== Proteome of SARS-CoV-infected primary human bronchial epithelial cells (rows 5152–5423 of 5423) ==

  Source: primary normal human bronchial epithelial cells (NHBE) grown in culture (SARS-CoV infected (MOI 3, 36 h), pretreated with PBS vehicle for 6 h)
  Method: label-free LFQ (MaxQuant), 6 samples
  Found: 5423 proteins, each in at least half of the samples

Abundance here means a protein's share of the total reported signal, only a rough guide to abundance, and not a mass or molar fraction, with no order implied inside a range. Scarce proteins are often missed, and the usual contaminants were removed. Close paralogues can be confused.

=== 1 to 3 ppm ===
  ABCB6
  ABTB3
  ACADS
  ADH7
  AFAP1L1
  AIF1L
  AKAP1
  ARAP2
  ARG2
  ARID1B
  ARIH2
  ATG4B
  ATP13A2
  ATP2B1
  ATP6V0A2
  ATRX
  B4GALT5
  BAG2
  BAZ1B
  BNIP1
  BORCS7
  C2orf49
  C2orf69
  CADM4
  CAMKK2
  CARD18
  CASP2
  CCDC137
  CCND2
  CDC23
  CDK1
  CELF2
  CEP43
  CFAP36
  CIAO2A
  CIC
  CLK1
  COIL
  COMMD6
  COX11
  CTU1
  CXXC1
  DCAF1
  DCP1B
  DENND4A
  DIDO1
  DNAJB9
  DNAJC17
  DNAJC9
  DNMT1
  DPY19L1
  DRAP1
  DTWD1
  ELP4
  ERAL1
  EXPH5
  EXT1
  EXTL3
  EYA3
  FARS2
  FBLN1
  FEM1B
  FN3K
  GATC
  GDAP1
  GDPGP1
  GLIPR2
  GNPTAB
  GPNMB
  GRIK2
  GSPT2
  HEATR3
  HECA
  HELZ
  HEMK2
  HERC2
  HSD17B8
  IFFO2
  IFIT1
  IL4R
  INTS1
  IQSEC1
  ISY1
  ISYNA1
  KATNA1
  KIFAP3
  KLHL22
  KRI1
  LARP1B
  LARP6
  LDAH
  LIPE
  LRRC41
  LRWD1
  MACROD1
  MAGI1
  MARS2
  MED24
  MED25
  MED9
  METTL16
  MEX3D
  MKNK2
  MMAA
  MMTAG2
  NACAD
  NDUFS7
  NFIA
  NLE1
  NOM1
  NR3C1
  NSUN4
  NSUN5P2/NSUN5/NSUN5P1
  NT5C3B
  PDCD2L
  PDE6D
  PDE7A
  PDSS2
  PEX6
  PGLYRP4
  PHAF1
  PHKA2
  PITPNM3
  PITX1/PITX2/PITX3
  PM20D2
  POLR2M
  POTEE/POTEF/POTEI
  PPIL2
  PPP1R13B
  PRSS23
  PSMG1
  QSOX2
  RASSF5
  RCL1
  RFC3
  RHBDF1
  RHOT1
  RIDA
  RIT1
  SETDB1
  SGMS2
  SGPP1
  SH3TC1
  SH3YL1
  SLC2A9
  SLC6A8
  SLC7A6OS
  SMAP2
  SPIRE1
  SPOUT1
  SRFBP1
  TATDN3
  TBCC
  TCP11L2
  TERF2IP
  TFCP2/TFCP2L1
  TGFBR1
  TGFBR2
  THNSL1
  TIMM10B
  TK2
  TMEM120A
  TMEM161A
  TMEM259
  TMEM62
  TPPP
  TRRAP
  TSPYL1
  TTC38
  TUBGCP6
  TUT1
  TYW3
  UBFD1
  UNC119
  UQCC1
  VHL
  VKORC1L1
  WIZ
  ZBTB7A
  ZC3H12A/ZC3H12C
  ZNF346
  ZNF750
  ZNF800

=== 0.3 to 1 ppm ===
  ABCC4
  ACKR3
  ADSS1
  ALG6
  ANAPC5
  ANKRD35
  AP5S1
  APOE
  ARMC8
  ATP13A3
  B4GALT3
  BLTP3B
  CD55
  CDKAL1
  CELSR2
  CNNM4
  CNTN1
  COPRS
  CPM
  DDX19B
  DFFB
  DHX37
  ECD
  EDIL3
  ENC1
  ERCC4
  ERICH1
  ERRFI1
  FAM241A
  FAM32A
  FBXO42
  FURIN
  GJB4
  GLCE
  GUSB
  HAUS2
  HAUS5
  HEATR6
  IDUA
  IFIT3
  INAVA
  KIF23
  KNOP1
  LMTK2
  LSP1
  MCOLN1
  MFAP5
  MPHOSPH8
  MRPL18
  MX1
  NKIRAS2
  OGFOD3
  PAX9
  PCCB
  PHYH
  PLPP1
  POLA2
  POSTN
  PTPRG
  RIOK2
  RNF223
  RPAP2
  RUBCN
  SLC25A46
  SLC39A6
  SLC4A2
  SNX21
  SOS2
  SRBD1
  TAF6
  TARS3
  TCF12/TCF4
  TMEM131
  TOX4/TOX3
  TPCN1
  TTC39B
  UBA7
  UGGT2
  ULK3
  VEZT
  XPO6
  XPR1
  ZFP36
  ZFYVE9
  ZNF316

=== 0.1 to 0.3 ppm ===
  FAM83D
  GALNT4
  MFAP2
  S100A3